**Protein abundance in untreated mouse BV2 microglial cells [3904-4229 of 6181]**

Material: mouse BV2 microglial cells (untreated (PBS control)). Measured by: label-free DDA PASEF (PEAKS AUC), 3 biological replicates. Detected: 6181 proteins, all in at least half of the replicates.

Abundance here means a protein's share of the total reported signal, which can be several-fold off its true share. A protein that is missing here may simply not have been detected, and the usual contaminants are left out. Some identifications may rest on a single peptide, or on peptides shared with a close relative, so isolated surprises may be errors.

3904. Cdc26	22 ppm
3905. Dph6	22 ppm
3906. Pex11b	22 ppm
3907. Stk26	22 ppm
3908. Irf5	22 ppm
3909. Hspb11	22 ppm
3910. Phf14	22 ppm
3911. Polr3f	22 ppm
3912. Atp4a	22 ppm
3913. Rbbp9	22 ppm
3914. Polr3g	22 ppm
3915. Zyg11b	22 ppm
3916. Colec12	22 ppm
3917. Tceal9	22 ppm
3918. Ppt1	22 ppm
3919. Prpf38b	22 ppm
3920. Gfpt2	22 ppm
3921. Nipsnap2	22 ppm
3922. Rbms1	22 ppm
3923. Rassf4	22 ppm
3924. Tmed4	22 ppm
3925. Uba3	22 ppm
3926. Maged1	22 ppm
3927. Knstrn	22 ppm
3928. Chd5	22 ppm
3929. Ufsp2	22 ppm
3930. Isoc2a	22 ppm
3931. Bag5	22 ppm
3932. Cdc23	22 ppm
3933. Minpp1	22 ppm
3934. Chd7	22 ppm
3935. Gss	22 ppm
3936. Lrsam1	22 ppm
3937. Phactr4	22 ppm
3938. Pla2g15	22 ppm
3939. Map3k7	22 ppm
3940. Znf148	22 ppm
3941. Orc1	22 ppm
3942. Cd2bp2	22 ppm
3943. Vars2	22 ppm
3944. Gtf2h2	22 ppm
3945. Arnt	22 ppm
3946. Elovl5	21 ppm
3947. Ptrhd1	21 ppm
3948. Atad5	21 ppm
3949. Ccdc71	21 ppm
3950. Lsm3	21 ppm
3951. Ptges3	21 ppm
3952. Itga6	21 ppm
3953. Tmx2	21 ppm
3954. Nt5dc3	21 ppm
3955. Pld4	21 ppm
3956. Itpr3	21 ppm
3957. Cuedc2	21 ppm
3958. Fnbp1l	21 ppm
3959. Rwdd1	21 ppm
3960. B4galnt1	21 ppm
3961. Flad1	21 ppm
3962. Ublcp1	21 ppm
3963. Ppox	21 ppm
3964. Gnb2	21 ppm
3965. Erlin2	21 ppm
3966. Ptbp3	21 ppm
3967. Fam118b	21 ppm
3968. Nanp	21 ppm
3969. Mtnd5	21 ppm
3970. Atm	21 ppm
3971. Mprip	21 ppm
3972. Exoc7	21 ppm
3973. Ero1b	21 ppm
3974. Retreg3	21 ppm
3975. Ptges2	21 ppm
3976. Aars2	21 ppm
3977. Eepd1	21 ppm
3978. Nf1	21 ppm
3979. Daglb	21 ppm
3980. Bloc1s5	21 ppm
3981. Il1rn	21 ppm
3982. Mgat1	21 ppm
3983. Ankrd28	21 ppm
3984. Mrps21	21 ppm
3985. Tmem41a	21 ppm
3986. Nfrkb	21 ppm
3987. Rnf31	21 ppm
3988. Thoc6	21 ppm
3989. Mrpl43	21 ppm
3990. Lpcat2	21 ppm
3991. Ptpn7	21 ppm
3992. Mtf2	21 ppm
3993. C1d	21 ppm
3994. Pigt	21 ppm
3995. Trip4	21 ppm
3996. Pom121	21 ppm
3997. Adprs	21 ppm
3998. Gnpat	21 ppm
3999. Fcho2	21 ppm
4000. Vps51	21 ppm
4001. Tsen34	21 ppm
4002. H6pd	21 ppm
4003. Pik3cd	21 ppm
4004. Ciao2a	21 ppm
4005. Sh3glb1	21 ppm
4006. Bap1	20 ppm
4007. Ing5	20 ppm
4008. Cplane1	20 ppm
4009. Top3a	20 ppm
4010. Abhd16a	20 ppm
4011. Pck1	20 ppm
4012. Cept1	20 ppm
4013. Crat	20 ppm
4014. Naa20	20 ppm
4015. Sco1	20 ppm
4016. Exoc5	20 ppm
4017. Msr1	20 ppm
4018. Zcrb1	20 ppm
4019. Arid4b	20 ppm
4020. Ap3m2	20 ppm
4021. Ago1	20 ppm
4022. Usp8	20 ppm
4023. Ptcd2	20 ppm
4024. Fn1	20 ppm
4025. Recql4	20 ppm
4026. Rreb1	20 ppm
4027. Mapk8ip3	20 ppm
4028. Dera	20 ppm
4029. Cdca7l	20 ppm
4030. Rab33b	20 ppm
4031. Zfyve21	20 ppm
4032. Ipo13	20 ppm
4033. Actn3	20 ppm
4034. Spin1	20 ppm
4035. Itpr1	20 ppm
4036. Acacb	20 ppm
4037. Pex6	20 ppm
4038. Ctsk	20 ppm
4039. Slc29a1	20 ppm
4040. Cep250	20 ppm
4041. Kri1	20 ppm
4042. Bnip3l	20 ppm
4043. Wdfy1	20 ppm
4044. Osbp2	20 ppm
4045. Znf281	20 ppm
4046. Pcyt1a	20 ppm
4047. Rsbn1	20 ppm
4048. Amd1	20 ppm
4049. Ralgapa2	20 ppm
4050. F8a1	20 ppm
4051. Tmem38b	20 ppm
4052. Znf346	20 ppm
4053. Metap1d	20 ppm
4054. Nrbp1	20 ppm
4055. Yipf6	20 ppm
4056. Slc12a2	20 ppm
4057. Cry1	20 ppm
4058. Ppp1r21	20 ppm
4059. Nme6	20 ppm
4060. Ints1	20 ppm
4061. Ncoa2	20 ppm
4062. Pter	20 ppm
4063. Slc4a2	20 ppm
4064. Tnip2	20 ppm
4065. Nagk	20 ppm
4066. Bnip1	20 ppm
4067. Arhgap22	20 ppm
4068. Tacc1	20 ppm
4069. Usp25	20 ppm
4070. Gpn1	20 ppm
4071. Chd2	20 ppm
4072. Pam16	19 ppm
4073. Tmem126a	19 ppm
4074. Mospd2	19 ppm
4075. Notch2	19 ppm
4076. Rabac1	19 ppm
4077. Nkiras2	19 ppm
4078. Smyd2	19 ppm
4079. Nkap	19 ppm
4080. Itch	19 ppm
4081. Eapp	19 ppm
4082. Avl9	19 ppm
4083. Wdr37	19 ppm
4084. Nipsnap3b	19 ppm
4085. Bap18	19 ppm
4086. Mcts2	19 ppm
4087. Rel	19 ppm
4088. Hif1a	19 ppm
4089. Mief1	19 ppm
4090. Slc25a22	19 ppm
4091. Tbc1d4	19 ppm
4092. Fam32a	19 ppm
4093. Extl3	19 ppm
4094. Marchf5	19 ppm
4095. Ptp4a2	19 ppm
4096. Ap1m2	19 ppm
4097. Lsm12	19 ppm
4098. Gdpd1	19 ppm
4099. Spi1	19 ppm
4100. Rbmxl1	19 ppm
4101. Fra10ac1	19 ppm
4102. Atp2a3	19 ppm
4103. Slc35b2	19 ppm
4104. Eya3	19 ppm
4105. Txndc15	19 ppm
4106. Stx3	19 ppm
4107. Snap23	19 ppm
4108. Mical3	19 ppm
4109. Yif1b	19 ppm
4110. Nostrin	19 ppm
4111. Mrpl40	19 ppm
4112. Mink1	19 ppm
4113. Kansl1	19 ppm
4114. Pdk3	19 ppm
4115. Mtmr1	19 ppm
4116. Alyref2	19 ppm
4117. Gpatch1	19 ppm
4118. Mtnd1	19 ppm
4119. Znf687	19 ppm
4120. Rbsn	19 ppm
4121. Rab24	19 ppm
4122. Amacr	19 ppm
4123. Cda	19 ppm
4124. Ccz1	19 ppm
4125. Pigk	19 ppm
4126. Cux2	19 ppm
4127. Ankle2	19 ppm
4128. Yaf2	19 ppm
4129. Exoc8	19 ppm
4130. Exosc9	19 ppm
4131. Septin10	19 ppm
4132. Brd1	19 ppm
4133. Parp10	19 ppm
4134. Polr2g	18 ppm
4135. Atg7	18 ppm
4136. Rbck1	18 ppm
4137. Rfx1	18 ppm
4138. Gpbp1	18 ppm
4139. Cntrl	18 ppm
4140. Rbfox3	18 ppm
4141. Kmt2d	18 ppm
4142. Slfn9	18 ppm
4143. Swi5	18 ppm
4144. Luzp1	18 ppm
4145. Orc5	18 ppm
4146. Herpud1	18 ppm
4147. Tubgcp2	18 ppm
4148. Ube2l6	18 ppm
4149. Fadd	18 ppm
4150. Pou2f2	18 ppm
4151. Daam2	18 ppm
4152. Acot1	18 ppm
4153. Mcu	18 ppm
4154. Abcd1	18 ppm
4155. Tonsl	18 ppm
4156. Prkdc	18 ppm
4157. Etv1	18 ppm
4158. Elf2	18 ppm
4159. Gtf3c2	18 ppm
4160. Diaph2	18 ppm
4161. Glb1	18 ppm
4162. Nos2	18 ppm
4163. Prmt8	18 ppm
4164. Syvn1	18 ppm
4165. Arhgap12	18 ppm
4166. Trafd1	18 ppm
4167. Stim1	18 ppm
4168. Actr5	18 ppm
4169. Ndufv3	18 ppm
4170. Ccnl2	18 ppm
4171. Taco1	18 ppm
4172. Sh3kbp1	18 ppm
4173. Mkrn2	18 ppm
4174. Rc3h1	18 ppm
4175. Actg1	18 ppm
4176. Ddx55	18 ppm
4177. Mrpl57	18 ppm
4178. Ccdc97	18 ppm
4179. Slc6a8	18 ppm
4180. Aldh3b1	18 ppm
4181. Setd6	18 ppm
4182. Ptrh1	18 ppm
4183. Znf629	18 ppm
4184. Mettl2	18 ppm
4185. Tcf12	18 ppm
4186. Git2	18 ppm
4187. Smtn	18 ppm
4188. Nt5c3b	18 ppm
4189. Haus7	18 ppm
4190. Dok1	18 ppm
4191. Ints12	18 ppm
4192. Slc25a25	18 ppm
4193. Tor1b	18 ppm
4194. Ccnl1	18 ppm
4195. Rmnd5a	18 ppm
4196. Arih2	18 ppm
4197. Ank2	18 ppm
4198. Znf516	18 ppm
4199. Mlkl	18 ppm
4200. Tet2	18 ppm
4201. Stx5	18 ppm
4202. Gale	18 ppm
4203. Tmem9b	18 ppm
4204. Ivd	18 ppm
4205. Rictor	18 ppm
4206. Camsap1	18 ppm
4207. Cstf2t	18 ppm
4208. Znf280d	18 ppm
4209. Slc23a2	18 ppm
4210. Bckdk	18 ppm
4211. Helb	18 ppm
4212. Mcrip2	18 ppm
4213. Brd7	17 ppm
4214. Znhit2	17 ppm
4215. Fam185a	17 ppm
4216. Radx	17 ppm
4217. Pik3r1	17 ppm
4218. Zfyve19	17 ppm
4219. Capns1	17 ppm
4220. Gtf3c1	17 ppm
4221. Piezo1	17 ppm
4222. Rybp	17 ppm
4223. Myo18a	17 ppm
4224. Ccnb2	17 ppm
4225. Crocc	17 ppm
4226. Brip1	17 ppm
4227. Wasf2	17 ppm
4228. Sec11a	17 ppm
4229. Phf8	17 ppm